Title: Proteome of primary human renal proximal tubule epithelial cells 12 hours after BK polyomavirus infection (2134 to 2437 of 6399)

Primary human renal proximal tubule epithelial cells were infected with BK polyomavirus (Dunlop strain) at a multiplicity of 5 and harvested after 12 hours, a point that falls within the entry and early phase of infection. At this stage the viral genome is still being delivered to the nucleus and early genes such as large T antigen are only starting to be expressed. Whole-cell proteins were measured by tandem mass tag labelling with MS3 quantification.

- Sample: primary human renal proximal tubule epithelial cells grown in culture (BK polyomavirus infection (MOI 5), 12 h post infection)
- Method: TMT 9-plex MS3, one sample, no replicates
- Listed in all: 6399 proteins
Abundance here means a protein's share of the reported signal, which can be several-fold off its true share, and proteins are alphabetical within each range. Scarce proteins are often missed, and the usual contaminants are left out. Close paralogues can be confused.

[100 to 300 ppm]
symbol	accession	name
ACAD10	Q6JQN1	Acyl-CoA dehydrogenase family member 10
ADD1	P35611	Alpha-adducin
ADD3	Q9UEY8	Gamma-adducin
AKR1B10	O60218	Aldo-keto reductase family 1 member B10
AKT2	P31751	RAC-beta serine/threonine-protein kinase
ANAPC1	Q9H1A4	Anaphase-promoting complex subunit 1
AP3B2	Q13367	AP-3 complex subunit beta-2
ARF6	P62330	ADP-ribosylation factor 6
ATP7A	Q04656	Copper-transporting ATPase 1
BHMT	Q93088	Betaine--homocysteine S-methyltransferase 1
C11orf54	Q9H0W9	Ester hydrolase C11orf54
CCDC91	Q7Z6B0	Coiled-coil domain-containing protein 91
CISD2	Q8N5K1	CDGSH iron-sulfur domain-containing protein 2
EHBP1	Q8NDI1	EH domain-binding protein 1
EIF2AK4	Q9P2K8	eIF-2-alpha kinase GCN2
EIPR1	A8MUM1	EARP and GARP complex-interacting protein 1
EPG5	Q9HCE0	Ectopic P granules protein 5 homolog
FIP1L1	Q6UN15	Pre-mRNA 3'-end-processing factor FIP1
FOXK1	P85037	Forkhead box protein K1
GCLM	P48507	Glutamate--cysteine ligase regulatory subunit
GORASP2	Q9H8Y8	Golgi reassembly-stacking protein 2
GTF2F1	P35269	General transcription factor IIF subunit 1
GTF3C1	Q12789	General transcription factor 3C polypeptide 1
HEATR1	Q9H583	HEAT repeat-containing protein 1
HECTD1	Q9ULT8	E3 ubiquitin-protein ligase HECTD1
IPO9	Q96P70	Importin-9
KIAA1671	Q9BY89	Uncharacterized protein KIAA1671
KIF13B	Q9NQT8	Kinesin-like protein KIF13B
LACTB	P83111	Serine beta-lactamase-like protein LACTB, mitochondrial
LARS2	Q15031	Leucine--tRNA ligase, mitochondrial
LBR	Q14739	Delta(14)-sterol reductase LBR
LNPEP	Q9UIQ6	Leucyl-cystinyl aminopeptidase
MAP7	Q14244	Ensconsin
MAP7D3	Q8IWC1	MAP7 domain-containing protein 3
MICALL1	Q8N3F8	MICAL-like protein 1
MINK1	Q8N4C8	Misshapen-like kinase 1
MOB1B	Q7L9L4	MOB kinase activator 1B
MRPL33	O75394	Large ribosomal subunit protein bL33m
MRPS15	P82914	Small ribosomal subunit protein uS15m
MRPS2	Q9Y399	Small ribosomal subunit protein uS2m
MTHFD1L	Q6UB35	Monofunctional C1-tetrahydrofolate synthase, mitochondrial
MTIF2	P46199	Translation initiation factor IF-2, mitochondrial
MTX1	Q13505	Metaxin-1
NDUFA9	Q16795	NADH dehydrogenase [ubiquinone] 1 alpha subcomplex subunit 9, mitochondrial
NF1	P21359	Neurofibromin
NOTCH2	Q04721	Neurogenic locus notch homolog protein 2
OCRL	Q01968	Inositol polyphosphate 5-phosphatase OCRL
OSBPL11	Q9BXB4	Oxysterol-binding protein-related protein 11
PAK3	O75914	Serine/threonine-protein kinase PAK 3
PBDC1	Q9BVG4	Protein PBDC1
PDAP1	Q13442	28 kDa heat- and acid-stable phosphoprotein
PES1	O00541	Pescadillo homolog
POGLUT1	Q8NBL1	Protein O-glucosyltransferase 1
POLB	P06746	DNA polymerase beta
PPIP5K2	O43314	Inositol hexakisphosphate and diphosphoinositol-pentakisphosphate kinase 2
PPP1R10	Q96QC0	Serine/threonine-protein phosphatase 1 regulatory subunit 10
PPP1R18	Q6NYC8	Phostensin
PRMT5	O14744	Protein arginine N-methyltransferase 5
PRPS2	P11908	Ribose-phosphate pyrophosphokinase 2
PSTPIP2	Q9H939	Proline-serine-threonine phosphatase-interacting protein 2
PXDN	Q92626	Peroxidasin homolog
RIF1	Q5UIP0	Telomere-associated protein RIF1
SLC38A1	F8VX04	Sodium-coupled neutral amino acid transporter 1
SNAP29	O95721	Synaptosomal-associated protein 29
SRGAP1	Q7Z6B7	SLIT-ROBO Rho GTPase-activating protein 1
STK4	Q13043	Serine/threonine-protein kinase 4
STT3A	P46977	Dolichyl-diphosphooligosaccharide--protein glycosyltransferase subunit STT3A
SUPT6H	Q7KZ85	Transcription elongation factor SPT6
TBC1D2	Q9BYX2	TBC1 domain family member 2A
TCEAL4	Q96EI5	Transcription elongation factor A protein-like 4
TIPRL	O75663	TIP41-like protein
TOMM5	F8W8Z9	Mitochondrial import receptor subunit TOM5 homolog
TPM4	P67936	Tropomyosin alpha-4 chain
TTC1	Q99614	Tetratricopeptide repeat protein 1
TUBB2B	Q9BVA1	Tubulin beta-2B chain
UBE4A	Q14139	Ubiquitin conjugation factor E4 A
UCHL5	Q5LJA9	Ubiquitin carboxyl-terminal hydrolase isozyme L5
VPS11	Q9H270	Vacuolar protein sorting-associated protein 11 homolog
XPOT	O43592	Exportin-T

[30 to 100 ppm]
gene name	protein id	name
ABCA3	Q99758	Phospholipid-transporting ATPase ABCA3
ACOT9	Q9Y305	Acyl-coenzyme A thioesterase 9, mitochondrial
ACSS2	Q9NR19	Acetyl-coenzyme A synthetase, cytoplasmic
AFTPH	Q6ULP2	Aftiphilin
AIP	O00170	AH receptor-interacting protein
ANKRD17	O75179	Ankyrin repeat domain-containing protein 17
ANKS1A	Q92625	Ankyrin repeat and SAM domain-containing protein 1A
AP4E1	Q9UPM8	AP-4 complex subunit epsilon-1
APOE	P02649	Apolipoprotein E
APPL2	Q8NEU8	DCC-interacting protein 13-beta
APRT	P07741	Adenine phosphoribosyltransferase
ARAP1	Q96P48	Arf-GAP with Rho-GAP domain, ANK repeat and PH domain-containing protein 1
ARF3	P61204	ADP-ribosylation factor 3
ARF4	P18085	ADP-ribosylation factor 4
ARGLU1	Q9NWB6	Arginine and glutamate-rich protein 1
ARHGAP17	Q68EM7	Rho GTPase-activating protein 17
ARHGAP21	Q5T5U3	Rho GTPase-activating protein 21
ARHGAP35	Q9NRY4	Rho GTPase-activating protein 35
ATE1	O95260	Arginyl-tRNA--protein transferase 1
ATG12	C1IDX9	Ubiquitin-like protein ATG12
ATP5ME	P56385	ATP synthase F(0) complex subunit e, mitochondrial
ATP6V1H	Q9UI12	V-type proton ATPase subunit H
BAG2	O95816	BAG family molecular chaperone regulator 2
BAG5	Q9UL15	BAG family molecular chaperone regulator 5
BRAP	Q7Z569	BRCA1-associated protein
BRCC3	P46736	Lys-63-specific deubiquitinase BRCC36
BRD4	O60885	Bromodomain-containing protein 4
BYSL	Q13895	Bystin
C8orf33	Q9H7E9	UPF0488 protein C8orf33
CAVIN3	Q969G5	Caveolae-associated protein 3
CBS	P35520	Cystathionine beta-synthase
CCAR1	Q8IX12	Cell division cycle and apoptosis regulator protein 1
CCDC22	O60826	Coiled-coil domain-containing protein 22
CCDC9	Q9Y3X0	Coiled-coil domain-containing protein 9
CDC42BPA	Q5VT25	Serine/threonine-protein kinase MRCK alpha
CLCC1	Q96S66	Chloride channel CLIC-like protein 1
CMAS	Q8NFW8	N-acylneuraminate cytidylyltransferase
CNOT2	Q9NZN8	CCR4-NOT transcription complex subunit 2
CNOT3	O75175	CCR4-NOT transcription complex subunit 3
COG1	Q8WTW3	Conserved oligomeric Golgi complex subunit 1
COG3	Q96JB2	Conserved oligomeric Golgi complex subunit 3
COMMD3-BMI1	R4GMX3	Polycomb complex protein BMI-1
COMMD4	Q9H0A8	COMM domain-containing protein 4
CPSF7	Q8N684	Cleavage and polyadenylation specificity factor subunit 7
CRELD1	Q96HD1	Protein disulfide isomerase CRELD1
CSNK2B	Q5SRQ6	Casein kinase II subunit beta
CSTF1	Q05048	Cleavage stimulation factor subunit 1
CTNNBL1	Q8WYA6	Beta-catenin-like protein 1
CTSZ	Q9UBR2	Cathepsin Z
CTTNBP2	Q8WZ74	Cortactin-binding protein 2
CYC1	P08574	Cytochrome c1, heme protein, mitochondrial
DHFR	P00374	Dihydrofolate reductase
DHRS11	Q6UWP2	Dehydrogenase/reductase SDR family member 11
DIDO1	Q9BTC0	Death-inducer obliterator 1
DIS3	Q9Y2L1	Exosome complex exonuclease RRP44
DLGAP4	Q9Y2H0	Disks large-associated protein 4
DNAJC1	Q96KC8	DnaJ homolog subfamily C member 1
DNAJC19	Q96DA6	Mitochondrial import inner membrane translocase subunit TIM14
DOCK9	Q9BZ29	Dedicator of cytokinesis protein 9
ECHDC1	Q9NTX5	Ethylmalonyl-CoA decarboxylase
ECHDC3	Q96DC8	Enoyl-CoA hydratase domain-containing protein 3, mitochondrial
EIF3G	O75821	Eukaryotic translation initiation factor 3 subunit G
EIF4EBP1	Q13541	Eukaryotic translation initiation factor 4E-binding protein 1
ELP3	Q9H9T3	Elongator complex protein 3
EPB41	P11171	Protein 4.1
ERLEC1	Q96DZ1	Endoplasmic reticulum lectin 1
EXOC8	Q8IYI6	Exocyst complex component 8
EXOSC8	Q96B26	Exosome complex component RRP43
FADS2	O95864	Acyl-CoA 6-desaturase
FAM162A	Q96A26	Protein FAM162A
FECH	P22830	Ferrochelatase, mitochondrial
FGFR1	P11362	Fibroblast growth factor receptor 1
GCLC	P48506	Glutamate--cysteine ligase catalytic subunit
GLTP	Q9NZD2	Glycolipid transfer protein
GLYR1	Q49A26	Cytokine-like nuclear factor N-PAC
GNAI3	P08754	Guanine nucleotide-binding protein G(i) subunit alpha-3
GNAS	Q5JWF2	Guanine nucleotide-binding protein G(s) subunit alpha isoforms XLas
GNPAT	O15228	Dihydroxyacetone phosphate acyltransferase
GOLPH3	Q9H4A6	Golgi phosphoprotein 3
GPX1	P07203	Glutathione peroxidase 1
GRSF1	Q12849	G-rich sequence factor 1
GSTZ1	G3V4T6	Maleylacetoacetate isomerase
GYG1	P46976	Glycogenin-1
HACD3	Q9P035	Very-long-chain (3R)-3-hydroxyacyl-CoA dehydratase 3
HLA-C	P10321	HLA class I histocompatibility antigen, C alpha chain
HMGN5	P82970	High mobility group nucleosome-binding domain-containing protein 5
HNRNPH3	P31942	Heterogeneous nuclear ribonucleoprotein H3
HS2ST1	Q7LGA3	Heparan sulfate 2-O-sulfotransferase 1
HSPB8	Q9UJY1	Heat shock protein beta-8
IAH1	Q2TAA2	Isoamyl acetate-hydrolyzing esterase 1 homolog
IFT74	Q96LB3	Intraflagellar transport protein 74 homolog
IPO4	Q8TEX9	Importin-4
ISCU	Q9H1K1	Iron-sulfur cluster assembly enzyme ISCU
ITGA2	P17301	Integrin alpha-2
ITGB5	P18084	Integrin beta-5
IVNS1ABP	Q9Y6Y0	Influenza virus NS1A-binding protein
KDM1A	O60341	Lysine-specific histone demethylase 1A
KDSR	Q06136	3-ketodihydrosphingosine reductase
KIAA0319L	Q8IZA0	Dyslexia-associated protein KIAA0319-like protein
LAMP2	P13473	Lysosome-associated membrane glycoprotein 2
LEMD2	Q8NC56	LEM domain-containing protein 2
LIN7A	O14910	Protein lin-7 homolog A
LRSAM1	Q6UWE0	E3 ubiquitin-protein ligase LRSAM1
LSG1	Q9H089	Large subunit GTPase 1 homolog
LTBR	P36941	Tumor necrosis factor receptor superfamily member 3
LXN	Q9BS40	Latexin
MAP2K3	P46734	Dual specificity mitogen-activated protein kinase kinase 3
MED14	O60244	Mediator of RNA polymerase II transcription subunit 14
MLH1	P40692	DNA mismatch repair protein Mlh1
MOGS	Q13724	Mannosyl-oligosaccharide glucosidase
MPV17	P39210	Mitochondrial inner membrane protein Mpv17
MRPL15	Q9P015	Large ribosomal subunit protein uL15m
MRPL51	Q4U2R6	Large ribosomal subunit protein mL51
MTARC2	Q969Z3	Mitochondrial amidoxime reducing component 2
NCK1	P16333	SH2/SH3 adapter protein NCK1
NCLN	Q969V3	BOS complex subunit NCLN
NDUFA12	Q9UI09	NADH dehydrogenase [ubiquinone] 1 alpha subcomplex subunit 12
NDUFB5	H0Y886	NADH dehydrogenase [ubiquinone] 1 beta subcomplex subunit 5, mitochondrial
NDUFB6	O95139	NADH dehydrogenase [ubiquinone] 1 beta subcomplex subunit 6
NDUFS6	O75380	NADH dehydrogenase [ubiquinone] iron-sulfur protein 6, mitochondrial
NDUFS7	O75251	NADH dehydrogenase [ubiquinone] iron-sulfur protein 7, mitochondrial
NECAP2	Q9NVZ3	Adaptin ear-binding coat-associated protein 2
NHS	Q6T4R5	Actin remodeling regulator NHS
NIFK	Q9BYG3	MKI67 FHA domain-interacting nucleolar phosphoprotein
NKRF	O15226	NF-kappa-B-repressing factor
NT5C	Q8TCD5	5'(3')-deoxyribonucleotidase, cytosolic type
NUDT12	Q9BQG2	NAD-capped RNA hydrolase NUDT12
NUMB	P49757	Protein numb homolog
NUP85	Q9BW27	Nuclear pore complex protein Nup85
OSBPL2	Q9H1P3	Oxysterol-binding protein-related protein 2
OSGEP	Q9NPF4	tRNA N6-adenosine threonylcarbamoyltransferase
OTULIN	Q96BN8	Ubiquitin thioesterase otulin
OXA1L	J3KNA0	Mitochondrial inner membrane protein OXA1L
PACSIN3	Q9UKS6	Protein kinase C and casein kinase substrate in neurons protein 3
PAPOLA	P51003	Poly(A) polymerase alpha
PBRM1	Q86U86	Protein polybromo-1
PCID2	Q5JVF3	PCI domain-containing protein 2
PCYT1A	C9JEJ2	Choline-phosphate cytidylyltransferase A
PDCD10	Q9BUL8	Programmed cell death protein 10
PELO	Q9BRX2	Protein pelota homolog
PFN2	G5E9Q6	Profilin-2
PHF3	Q92576	PHD finger protein 3
PLEKHA7	E9PKC0	Pleckstrin homology domain-containing family A member 7
PLRG1	O43660	Pleiotropic regulator 1
POLR1B	Q9H9Y6	DNA-directed RNA polymerase I subunit RPA2
POLR2E	P19388	DNA-directed RNA polymerases I, II, and III subunit RPABC1
PPAT	Q06203	Amidophosphoribosyltransferase
PPFIA1	Q13136	Liprin-alpha-1
PPIE	Q9UNP9	Peptidyl-prolyl cis-trans isomerase E
PPIF	P30405	Peptidyl-prolyl cis-trans isomerase F, mitochondrial
PPP4R1	Q8TF05	Serine/threonine-protein phosphatase 4 regulatory subunit 1
PSMA5	P28066	Proteasome subunit alpha type-5
PSMG2	Q969U7	Proteasome assembly chaperone 2
PSPH	P78330	Phosphoserine phosphatase
PWP2	Q15269	Periodic tryptophan protein 2 homolog
PYCR1	P32322	Pyrroline-5-carboxylate reductase 1, mitochondrial
RAB11FIP1	Q6WKZ4	Rab11 family-interacting protein 1
RAB32	Q13637	Ras-related protein Rab-32
RAB5B	P61020	Ras-related protein Rab-5B
RABGEF1	Q9UJ41	Rab5 GDP/GTP exchange factor
RALA	P11233	Ras-related protein Ral-A
RALGAPA2	Q2PPJ7	Ral GTPase-activating protein subunit alpha-2
RASAL1	O95294	RasGAP-activating-like protein 1
RBBP4	Q09028	Histone-binding protein RBBP4
RBBP6	Q7Z6E9	E3 ubiquitin-protein ligase RBBP6
RBM17	Q96I25	Splicing factor 45
RFC5	P40937	Replication factor C subunit 5
RIDA	P52758	2-iminobutanoate/2-iminopropanoate deaminase
RIPK2	O43353	Receptor-interacting serine/threonine-protein kinase 2
RNASET2	O00584	Ribonuclease T2
RNF214	Q8ND24	RING finger protein 214
RRAGC	Q9HB90	Ras-related GTP-binding protein C
RRM1	P23921	Ribonucleoside-diphosphate reductase large subunit
RRS1	Q15050	Ribosome biogenesis regulatory protein homolog
RSF1	Q96T23	Remodeling and spacing factor 1
RSU1	Q15404	Ras suppressor protein 1
SAMHD1	Q9Y3Z3	Deoxynucleoside triphosphate triphosphohydrolase SAMHD1
SARG	Q9BW04	Specifically androgen-regulated gene protein
SCAF11	Q99590	Protein SCAF11
SEC23B	Q15437	Protein transport protein Sec23B
SEH1L	Q96EE3	Nucleoporin SEH1
SEPTIN4	O43236	Septin-4
SLC27A4	Q6P1M0	Long-chain fatty acid transport protein 4
SLC4A7	Q9Y6M7	Sodium bicarbonate cotransporter 3
SLC9A1	P19634	Sodium/hydrogen exchanger 1
SMARCD2	Q92925	SWI/SNF-related matrix-associated actin-dependent regulator of chromatin subfamily D member 2
SNRPGP15	A8MWD9	Putative small nuclear ribonucleoprotein G-like protein 15
SNW1	Q13573	SNW domain-containing protein 1
SPP1	P10451	Osteopontin
SRSF2	Q01130	Serine/arginine-rich splicing factor 2
SRSF3	P84103	Serine/arginine-rich splicing factor 3
STAM	Q92783	Signal transducing adapter molecule 1
STAU2	Q9NUL3	Double-stranded RNA-binding protein Staufen homolog 2
STRIP1	Q5VSL9	Striatin-interacting protein 1
STX7	O15400	Syntaxin-7
TAF15	Q92804	TATA-binding protein-associated factor 2N
TBC1D10A	Q9BXI6	TBC1 domain family member 10A
TBC1D17	Q9HA65	TBC1 domain family member 17
TBCD	J3KR97	Tubulin-specific chaperone D
TEX10	Q9NXF1	Testis-expressed protein 10
TGOLN2	O43493	Trans-Golgi network integral membrane protein 2
THOC1	Q96FV9	THO complex subunit 1
TIAL1	Q01085	Nucleolysin TIAR
TIGAR	Q9NQ88	Fructose-2,6-bisphosphatase TIGAR
TIMM44	O43615	Mitochondrial import inner membrane translocase subunit TIM44
TMED5	Q9Y3A6	Transmembrane emp24 domain-containing protein 5
TMTC3	Q6ZXV5	Protein O-mannosyl-transferase TMTC3
TNFSF10	P50591	Tumor necrosis factor ligand superfamily member 10
TNPO3	C9J7E5	Transportin-3
TRIM38	O00635	E3 ubiquitin-protein ligase TRIM38
TRRAP	F2Z2U4	Transformation/transcription domain-associated protein
TTC27	Q6P3X3	Tetratricopeptide repeat protein 27
TXLNG	Q9NUQ3	Gamma-taxilin
TXNDC12	O95881	Thioredoxin domain-containing protein 12
UBA3	Q8TBC4	NEDD8-activating enzyme E1 catalytic subunit
UBE2O	Q9C0C9	(E3-independent) E2 ubiquitin-conjugating enzyme
UQCRB	P14927	Cytochrome b-c1 complex subunit 7
UQCRFS1	P47985	Cytochrome b-c1 complex subunit Rieske, mitochondrial
UTP11	Q9Y3A2	Probable U3 small nucleolar RNA-associated protein 11
WDR36	Q8NI36	WD repeat-containing protein 36
WDR70	Q9NW82	WD repeat-containing protein 70
WWC1	Q8IX03	Protein KIBRA
XRN1	Q8IZH2	5'-3' exoribonuclease 1
ZFYVE19	Q96K21	Abscission/NoCut checkpoint regulator
ZNF330	Q9Y3S2	Zinc finger protein 330